Homo sapiens Zinc finger MYM-type protein 3 (ZMYM3) (entries 1 to 273 of 546)

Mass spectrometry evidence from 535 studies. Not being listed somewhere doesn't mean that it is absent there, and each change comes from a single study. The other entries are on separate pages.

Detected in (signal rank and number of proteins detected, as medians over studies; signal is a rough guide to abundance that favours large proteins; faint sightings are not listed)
- embryoid bodies	rank 420 of 7200 (1 study)
- iPSC-derived neural cells	rank 820 of 8300 (1 study)
- KBM-7 cells	rank 870 of 7500 (1 study)
- iPSC-derived neuronal cells	rank 1000 of 7600 (1 study)
- OCI-Ly1 cells	rank 1200 of 7900 (1 study)
- ovarian clear cell carcinoma cells	rank 1200 of 6100 (1 study)
- RC-K8 cells	rank 1400 of 7800 (1 study)
- D283 Med cells	rank 1600 of 9600 (1 study)
- acute myeloid leukemia cells	rank 1100 of 4300 (1 study)
- NT2-D1 cells	rank 1200 of 4800 (1 study)
- HEK293T cells (Homo sapiens with Severe acute respiratory syndrome coronavirus 2)	rank 1300 of 5200 (1 study)
- JJN-3 cells	rank 1700 of 8400 (1 study)
- HEK293 Flp-In cells	rank 1700 of 8400 (1 study)
- KG-1 cells	rank 1500 of 6000 (1 study)
- iPS cells	rank 1200 of 3800 (4 studies, 1000 to 4400)
- UT-7 cells	rank 1500 of 5900 (1 study)
- embryonic stem cells	rank 1700 of 7100 (6 studies, 1000 to 3400)
- RS4;11 cells	rank 1500 of 5800 (1 study)
- trophectoderm-like cells	rank 1900 of 8600 (1 study)
- LM2 cells	rank 1700 of 7400 (1 study)
- CD34+ hematopoietic stem/progenitor cells	rank 1700 of 7000 (1 study)
- Kasumi-1 cells	rank 1500 of 5000 (2 studies, 1300 to 1700)
- MEL202 R625G-DEG cells	rank 1900 of 7900 (1 study)
- MOLT-4 cells	rank 1600 of 5600 (2 studies, 910 to 2200)
- TEX cells	rank 1700 of 6800 (1 study)
- B cells	rank 1500 of 4900 (2 studies, 790 to 2200)
- cardiac organoids	rank 1500 of 5100 (2 studies, 790 to 2300)
- U937 cells	rank 1700 of 5800 (5 studies, 1100 to 2400)
- Huh7 cells (Homo sapiens with SARS coronavirus)	rank 1800 of 6500 (1 study)
- iPSC-derived cardiac cells	rank 1800 of 6800 (1 study)
- H9 embryonic stem cells	rank 1500 of 4600 (1 study)
- Ishikawa cells	rank 1900 of 6800 (1 study)
- SET-2 cells	rank 1800 of 5900 (1 study)
- K029A cells	rank 1900 of 6600 (1 study)
- SIG-M5 cells	rank 1800 of 5800 (1 study)
- Huh7 cells (Homo sapiens with MERS coronavirus)	rank 1900 of 6900 (1 study)
- OCI-AML3 cells	rank 1800 of 6000 (1 study)
- naive pluripotent stem cells	rank 1500 of 4300 (1 study)
- HEL92.1.7 cells	rank 1800 of 5800 (1 study)
- EOL-1 cells	rank 1800 of 5900 (1 study)
- MCF7 and T47D cells	rank 2100 of 7400 (1 study)
- LS180 cells	rank 2500 of 11000 (1 study)
- PLB-985 cells	rank 1900 of 5900 (1 study)
- BE(2)-C cells	rank 2100 of 7400 (1 study)
- KYSE-270 cells	rank 2200 of 8300 (1 study)
- JeKo-1 cells	rank 1800 of 5500 (1 study)
- stem cell-derived cerebral organoids	rank 1900 of 5600 (1 study)
- Hep3B2.1-7 cells	rank 2000 of 6600 (1 study)
- OCI-AML2 cells	rank 2000 of 6100 (1 study)
- ML-2 cells	rank 1900 of 5800 (1 study)
- A549-hACE2 cells (Homo sapiens with Severe acute respiratory syndrome coronavirus 2)	rank 2100 of 6700 (1 study)
- ME-1 cells	rank 2000 of 5800 (1 study)
- RH36 cells	rank 1700 of 4300 (1 study)
- Mono-Mac-6 cells	rank 2000 of 6000 (1 study)
- A549-hACE2 cells	rank 2100 of 6700 (1 study)
- NB4 cells	rank 1800 of 4900 (2 studies, 1600 to 2000)
- OCI-AML5 cells	rank 2000 of 5900 (1 study)
- neural progenitor cells	rank 2100 of 6500 (4 studies, 1500 to 2400)
- P12-ICHIKAWA cells	rank 1500 of 3300 (1 study)
- cervical squamous cell carcinoma cells	rank 2100 of 6300 (1 study)
- THP-1 cells	rank 2100 of 6100 (10 studies, middle half 1800 to 2900)
- SNU-423 cells	rank 2200 of 6600 (1 study)
- HAP1 cells	rank 2200 of 7000 (12 studies, middle half 1900 to 2700)
- ALL-SIL cells	rank 1500 of 3300 (1 study)
- PL-21 cells	rank 2000 of 5700 (1 study)
- hESC-derived organoids	rank 2300 of 7200 (1 study)
- Mast97 cells	rank 2500 of 8700 (1 study)
- KG-1a cells	rank 2100 of 6000 (1 study)
- THP-1 cells (Homo sapiens with Semliki Forest virus)	rank 1900 of 4900 (1 study)
- MAST109 cells	rank 2600 of 8700 (1 study)
- glioma stem cells	rank 2500 of 8500 (2 studies, 2400 to 2700)
- U1 cells (Homo sapiens with Human immunodeficiency virus 1)	rank 2200 of 6400 (1 study)
- NCI-H929 cells	rank 2600 of 8500 (1 study)
- neural stem cells	rank 2500 of 8400 (2 studies, 2300 to 2800)
- ERα-CALUX cells	rank 1900 of 4700 (1 study)
- Flp-In 293 cells	rank 2400 of 7700 (1 study)
- A2780 cells	rank 2400 of 7600 (2 studies, 2300 to 2500)
- MM6 cells	rank 2200 of 5900 (1 study)
- LOUCY cells	rank 1700 of 3600 (1 study)
- Merkel cell carcinoma xenograft tumor (Homo sapiens with Mus musculus)	rank 2900 of 11000 (1 study)
- SKM-1 cells	rank 2200 of 6000 (1 study)
- SEM cells	rank 2600 of 8100 (1 study)
- T-ALL cells	rank 2500 of 7500 (1 study)
- Ewing sarcoma xenograft tumors (Homo sapiens with Mus musculus)	rank 2100 of 5600 (1 study)
- foreskin fibroblasts	rank 2400 of 7200 (1 study)
- U2OS cells	rank 2400 of 6700 (12 studies, middle half 1400 to 2900)
- KARPAS-45 cells	rank 1700 of 3400 (1 study)
- BT-20 cells	rank 2600 of 8100 (1 study)
- SD-1 cells	rank 2300 of 5700 (1 study)
- THP-1 macrophages (Homo sapiens with Vaccinia virus)	rank 2500 of 7200 (1 study)
- glioblastoma cells	rank 2500 of 7200 (3 studies, 2500 to 7100)
- induced pluripotent stem cells	rank 2600 of 7500 (14 studies, middle half 1900 to 3000)
- HK-2 cells (Homo sapiens with Severe acute respiratory syndrome coronavirus 2)	rank 2000 of 4300 (1 study)
- Huh7 cells (Homo sapiens with Severe acute respiratory syndrome coronavirus 2)	rank 2300 of 5900 (2 studies, 2100 to 2500)
- HMC3 cells	rank 2700 of 8100 (2 studies, 2200 to 3200)
- Burkitt lymphoma tumor	rank 2100 of 4900 (1 study)
- pancreatic cancer cells	rank 2400 of 6300 (3 studies, 2000 to 4500)
- telencephalic organoids	rank 2400 of 5900 (1 study)
- renal proximal tubular epithelial cells	rank 2700 of 7500 (1 study)
- HCCLM3 cells	rank 2300 of 5800 (1 study)
- HSMM-C3 cells	rank 2000 of 4100 (1 study)
- 293T cells	rank 2700 of 7600 (1 study)
- renal proximal tubular epithelial cells (Homo sapiens with BK polyomavirus)	rank 2700 of 7500 (1 study)
- iPSC-derived midbrain progenitor cells	rank 2500 of 6700 (1 study)
- MIA PaCa-2 cells	rank 2400 of 6100 (7 studies, 1200 to 4600)
- OVCAR-3 cells	rank 2900 of 8700 (2 studies, 1800 to 4100)
- T2 cells	rank 2200 of 4700 (1 study)
- 293T cells (Homo sapiens with Severe acute respiratory syndrome coronavirus 2)	rank 2800 of 7600 (1 study)
- NCI-H660 cells	rank 3100 of 9500 (1 study)
- OMM2.3 cells	rank 1800 of 3300 (1 study)
- OV231 cells	rank 2800 of 7200 (1 study)
- peripheral blood AML blasts	rank 2400 of 5500 (1 study)
- HPB-ALL cells	rank 1900 of 3200 (1 study)
- RT-112 cells	rank 1700 of 2600 (1 study)
- A673 cells	rank 2500 of 5900 (2 studies, 2000 to 3000)
- SUP-T1 cells	rank 1800 of 3100 (1 study)
- BT-549 cells	rank 2800 of 7200 (2 studies, 1900 to 3700)
- RPE-1 cells	rank 2200 of 4600 (1 study)
- C-28/I2 cells	rank 2000 of 3800 (1 study)
- MCF-7 cells	rank 2700 of 6700 (16 studies, middle half 2300 to 3200)
- A549 cells (Homo sapiens with Influenza A virus)	rank 3100 of 8600 (3 studies, 2700 to 4300)
- neurons	rank 2500 of 5800 (1 study)
- cancer cell lines	rank 2800 of 6900 (2 studies, 1600 to 4000)
- A-498 cells	rank 2900 of 7400 (1 study)
- KCNR cells	rank 3100 of 8700 (1 study)
- BeWo b30 cells	rank 1900 of 3400 (1 study)
- MOLT-16 cells	rank 1900 of 3400 (1 study)
- MDA-MB-468 cells	rank 2600 of 6200 (4 studies, 1800 to 3300)
- ARPE-19 cells	rank 3100 of 8300 (1 study)
- CCRF-CEM cells	rank 2000 of 3600 (1 study)
- EBC-1 cells	rank 2900 of 7100 (1 study)
- iPSC-derived cardiomyocytes	rank 2700 of 6400 (4 studies, 2100 to 4400)
- Flp-In T-REx 293 cells	rank 3100 of 8300 (1 study)
- HEK293T cells	rank 2800 of 6700 (22 studies, middle half 2400 to 3700)
- double-positive cells	rank 2600 of 5800 (1 study)
- OVCAR-8 cells	rank 2800 of 6600 (1 study)
- HSB-2 cells	rank 2000 of 3300 (1 study)
- UM-UC-3 cells	rank 2200 of 4100 (2 studies, 1900 to 2500)
- lentoid bodies	rank 3200 of 8700 (1 study)
- mesangial cells	rank 2900 of 6800 (1 study)
- medulloblastoma	rank 3100 of 7700 (2 studies, 2600 to 3500)
- SUM159PT cells	rank 2800 of 6400 (3 studies, 2700 to 3300)
- urothelial cells (Homo sapiens with BK polyomavirus)	rank 3100 of 7500 (1 study)
- 1321N1 cells	rank 3700 of 11000 (1 study)
- LP-1 cells	rank 3200 of 8100 (1 study)
- GSC456 glioblastoma stem cells	rank 3000 of 7000 (1 study)
- VL-17A cells	rank 2800 of 6100 (1 study)
- SH-SY5Y cells	rank 3300 of 8600 (8 studies, middle half 2300 to 4800)
- WaGa cells (Homo sapiens with Merkel cell polyomavirus)	rank 2300 of 4200 (1 study)
- MOLM-13 cells	rank 3100 of 7600 (2 studies, 2000 to 4200)
- OCI cells	rank 1900 of 2900 (1 study)
- Huh7 cells	rank 3200 of 7500 (8 studies, middle half 2600 to 4000)
- AsPC-1 cells	rank 3000 of 6700 (1 study)
- THP-1 macrophages	rank 2700 of 5500 (3 studies, 1600 to 3300)
- luminal progenitor cells	rank 2800 of 5800 (1 study)
- gastric cancer cell lines	rank 3200 of 7500 (1 study)
- HepG2 cells	rank 3200 of 7800 (12 studies, middle half 2500 to 3900)
- MM.1S cells	rank 2800 of 5900 (5 studies, 1600 to 4100)
- HT-29 cells	rank 3400 of 8300 (4 studies, 990 to 6100)
- iPSC-derived cardioids	rank 2500 of 4600 (1 study)
- urothelial cells	rank 3200 of 7500 (1 study)
- MDA-MB-231 cells	rank 3000 of 6400 (9 studies, middle half 2700 to 3700)
- iPSC-derived macrophages	rank 3500 of 9100 (1 study)
- AML cells	rank 2900 of 5800 (4 studies, 2000 to 4300)
- HMy2.C1R cells	rank 3300 of 7700 (1 study)
- TT cells	rank 3400 of 8100 (1 study)
- A549-ACE2 cells	rank 3000 of 6300 (1 study)
- fibroblasts (Homo sapiens with Human betaherpesvirus 5)	rank 3200 of 6900 (1 study)
- MD55A3 cells	rank 3400 of 7700 (1 study)
- DAOY cells	rank 3200 of 7000 (1 study)
- 2102Ep cells	rank 2200 of 3200 (1 study)
- mobilized peripheral blood CD34+ cells	rank 3500 of 8300 (1 study)
- K562 cells	rank 3000 of 6200 (17 studies, middle half 2600 to 3600)
- RD cells	rank 3400 of 7700 (2 studies, 2000 to 4800)
- T47D cells	rank 3100 of 6200 (2 studies, 2200 to 3900)
- NCI-H2030 cells	rank 3100 of 6200 (1 study)
- iPSC-derived cortical neurons	rank 2900 of 5500 (2 studies, 2600 to 3100)
- RKO cells	rank 3300 of 7100 (4 studies, 2700 to 4000)
- 1BR3-hTERT cells	rank 3400 of 7400 (1 study)
- medulloblastoma tumor	rank 3600 of 8300 (1 study)
- CD4+ T cells	rank 3500 of 7700 (2 studies, 2500 to 4400)
- PeTa cells	rank 2400 of 3700 (1 study)
- MDA-MB-231-LM2 cells	rank 3000 of 5600 (1 study)
- iPSC-derived neurons	rank 3300 of 6900 (5 studies, 2100 to 4500)
- kidney organoids	rank 2500 of 3800 (2 studies, 2200 to 2800)
- COR-L24 cells	rank 3700 of 8500 (1 study)
- SW620 cells	rank 3300 of 6800 (3 studies, 2400 to 3700)
- skin tumor	rank 3200 of 6500 (1 study)
- HL-60 cells	rank 3000 of 5700 (3 studies, 1500 to 4000)
- LS174T cells	rank 3100 of 6000 (1 study)
- PNT1A cells	rank 2900 of 5300 (1 study)
- KM12L4a cells	rank 3000 of 5600 (1 study)
- induced neurons	rank 3500 of 7600 (3 studies, 2200 to 3700)
- VCaP cells	rank 3200 of 6300 (2 studies, 2600 to 3800)
- SW480 cells	rank 3400 of 6900 (7 studies, 2100 to 5000)
- iPSC-derived retinal pigment epithelium	rank 3500 of 7600 (1 study)
- Caco-2 cells	rank 3200 of 6000 (4 studies, 2700 to 3500)
- HEK293 cells	rank 3400 of 7100 (30 studies, middle half 2500 to 4100)
- A549-ACE2 cells (Homo sapiens with Severe acute respiratory syndrome coronavirus 2)	rank 3300 of 6300 (1 study)
- Ramos cells	rank 3100 of 5500 (4 studies, 2000 to 4000)
- AC16 cells	rank 3300 of 6500 (2 studies, 2200 to 4400)
- 22Rv1 cells	rank 3200 of 6000 (4 studies, 2500 to 3300)
- cerebral organoids	rank 3400 of 6800 (5 studies, 2000 to 3700)
- OV81.2 cells	rank 3500 of 7200 (1 study)
- tumor-associated macrophages	rank 2800 of 4700 (2 studies, 1100 to 4600)
- TIG-3 cells	rank 3400 of 6700 (1 study)
- SK-MEL-28 cells	rank 4300 of 11000 (1 study)
- Jurkat cells	rank 3500 of 6800 (11 studies, middle half 2700 to 4600)
- SK-N-BE(2) cells (Homo sapiens with Human alphaherpesvirus 3)	rank 3100 of 5600 (1 study)
- iPSC-derived myoblasts	rank 3200 of 5700 (1 study)
- cultured cancer cells	rank 3800 of 8300 (1 study)
- NB1 cells	rank 3900 of 8300 (2 studies, 3600 to 4100)
- peripheral blood leukemia cells	rank 3200 of 5600 (3 studies, 2800 to 3500)
- T24 cells	rank 3700 of 7700 (2 studies, 2400 to 5000)
- HFFF2 cells	rank 3500 of 6700 (1 study)
- A549 cells (Homo sapiens with Influenza B virus)	rank 3100 of 5300 (1 study)
- N/TERT-1 keratinocytes	rank 3500 of 6900 (1 study)
- HLE-B3 cells	rank 2900 of 4600 (1 study)
- HCT116 cells	rank 3500 of 6700 (15 studies, middle half 3200 to 3900)
- GP2d cells	rank 3500 of 6700 (1 study)
- CD34+ bone marrow cells	rank 2700 of 4100 (1 study)
- A549 cells	rank 3700 of 7400 (13 studies, middle half 3200 to 4000)
- mesenchymal stem cells	rank 3600 of 6900 (2 studies, 3500 to 3600)
- T-REx-293 cells	rank 3600 of 7100 (2 studies, 3300 to 4000)
- NCI-H1975 cells	rank 3900 of 7900 (1 study)
- GAMG cells	rank 3600 of 7000 (2 studies, 3400 to 3800)
- HT-1080 cells	rank 4000 of 8500 (2 studies, 3700 to 4300)
- KM12 cells	rank 3600 of 6700 (1 study)
- SK-BR-3 cells	rank 3300 of 5700 (2 studies, 3000 to 3500)
- pluripotent stem cells	rank 3300 of 5600 (1 study)
- SW1990 cells	rank 3700 of 7000 (1 study)
- H441 cells	rank 3800 of 7600 (3 studies, 1700 to 5100)
- peripheral blood mononuclear cells	rank 3300 of 5500 (2 studies, 3000 to 3500)
- DLD-1 cells	rank 4200 of 8900 (3 studies, 1500 to 5200)
- PEO1 cells	rank 3500 of 6300 (1 study)
- PANC-1 cells	rank 3900 of 7800 (3 studies, 3000 to 5300)
- OPM-2 cells	rank 4000 of 8100 (1 study)
- SK-N-BE(2) cells	rank 3600 of 6600 (2 studies, 2700 to 4500)
- kidney tubular epithelial cells	rank 4300 of 9200 (1 study)
- SNU-C5 cells (Homo sapiens with Escherichia coli)	rank 4300 of 9100 (1 study)
- Caco-2 cells (Homo sapiens with Severe acute respiratory syndrome coronavirus 2)	rank 3100 of 4900 (3 studies, 2700 to 3400)
- proximal tubular epithelial cells	rank 3600 of 6400 (1 study)
- granulosa cells	rank 3300 of 5200 (2 studies, 2600 to 3900)
- breast	rank 3500 of 5900 (1 study)
- Ewing sarcoma cells	rank 3900 of 7300 (1 study)
- SNU-C5 cells	rank 4100 of 8000 (1 study)
- hTERT RPE-1 cells	rank 4000 of 7800 (2 studies, 3400 to 4700)
- ovarian tumor	rank 3900 of 7300 (3 studies, 3000 to 4000)
- fibroblasts	rank 3900 of 7300 (3 studies, 3700 to 4100)
- A375 cells	rank 3600 of 6200 (7 studies, 2900 to 5500)
- colon organoids	rank 4000 of 7500 (1 study)
- SKOV3-IP1 cells	rank 3700 of 6300 (1 study)
- leukemic stem/progenitor cells	rank 4200 of 7800 (1 study)
- QBI-293 cells	rank 3900 of 7000 (1 study)
- osteosarcoma cells	rank 4000 of 7100 (1 study)
- fibroblasts (Homo sapiens with Murine respirovirus)	rank 4100 of 7300 (1 study)
- KM12C cells	rank 3900 of 6800 (1 study)
- naive T cells	rank 3500 of 5400 (1 study)
- iPSC-derived microglia	rank 3800 of 6500 (1 study)
- Calu-3 cells	rank 4100 of 7400 (2 studies, 3100 to 5100)
- H460 cells	rank 3900 of 6500 (1 study)
- HaCaT cells (Homo sapiens with Human alphaherpesvirus 1)	rank 3700 of 5800 (1 study)
- mammary xenograft tumor (Homo sapiens with Mus musculus)	rank 4400 of 8100 (1 study)
- iPSC-derived astrocytes (Homo sapiens with JC polyomavirus)	rank 4200 of 7600 (1 study)
- HFFF2 cells (Homo sapiens with Human betaherpesvirus 5)	rank 4000 of 6800 (1 study)
- 2-cell embryo	rank 3800 of 6100 (1 study)
- LS1034 cells	rank 4300 of 7900 (1 study)
- Calu-3 cells (Homo sapiens with Severe acute respiratory syndrome coronavirus 2)	rank 4200 of 7400 (3 studies, 3600 to 5100)
- PC-3 cells	rank 4300 of 7500 (4 studies, 3100 to 4600)
- lung	rank 4900 of 9800 (2 studies, 4800 to 4900)
- PSN1 cells	rank 4700 of 8900 (1 study)
- dermal fibroblasts	rank 3800 of 5900 (1 study)
- EA.hy926 cells	rank 4400 of 7900 (2 studies, 4100 to 4800)